SM 34:1

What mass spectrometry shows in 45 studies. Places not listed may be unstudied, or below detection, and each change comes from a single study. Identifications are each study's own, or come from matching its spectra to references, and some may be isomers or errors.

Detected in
* blood plasma (Homo sapiens)  10 studies
* blood plasma (Mus musculus)  5 studies
* blood serum (Homo sapiens)  4 studies
* retina (Mus musculus)  4 studies
* sciatic nerve (Mus musculus)  3 studies
* Huh-7 Lok cells (Homo sapiens)  2 studies
* kidney (Mus musculus)  2 studies
* liver (Mus musculus)  2 studies
* lung airways (Mus musculus)  2 studies
* eggs (Aedes albopictus)  1 study
* blood plasma (Canis lupus familiaris)  1 study
* Huh7 cells (Homo sapiens)  1 study
* subcutaneous adipose tissue (Homo sapiens)  1 study
* GSC 8-11 cells (Homo sapiens)  1 study
* pancreatic cyst fluid (Homo sapiens)  1 study
* skeletal muscle (Homo sapiens)  1 study
* muscle (Homo sapiens)  1 study
* prostate (Homo sapiens)  1 study
* umbilical cord blood plasma (Homo sapiens)  1 study
* cord blood plasma (Homo sapiens)  1 study
* adipose stem cells (Homo sapiens)  1 study
* Hep3B cells (Homo sapiens)  1 study
* A549 cells (Homo sapiens)  1 study
* embryonic fibroblasts (Mus musculus)  1 study
* embryonic stem cells (Mus musculus)  1 study
* induced pluripotent stem cells (Mus musculus)  1 study
* dorsal root ganglion (Mus musculus)  1 study
* macrophages (Mus musculus)  1 study
* skeletal muscle (Mus musculus)  1 study
* paw skin (Mus musculus)  1 study
* choroid/RPE (Mus musculus)  1 study
* blood plasma (Rattus norvegicus)  1 study
* supraspinatus muscle (Rattus norvegicus)  1 study
* distal colon (Rattus norvegicus)  1 study
* colon (Rattus norvegicus)  1 study
* intestinal neoplasm (Rattus norvegicus)  1 study

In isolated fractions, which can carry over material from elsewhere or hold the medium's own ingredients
* blood plasma, lipoprotein fractions (Mus musculus)  1 study

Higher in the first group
* high-fat diet vs control diet, at 16 weeks [blood plasma of male C57BL/6 mice]: 1.7× (n=10)
* high-fat diet vs control diet, at 24 weeks [blood plasma of male C57BL/6 mice]: 1.5× (n=8)
* 30 days after rotator cuff tear vs before tear [left supraspinatus muscle of rats]: 1.8× (n=5)
* 60 days after rotator cuff tear vs before tear [left supraspinatus muscle of rats]: 1.6× (n=5)

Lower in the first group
* fish oil vs control [colon of rats]: 2.2× (n=3)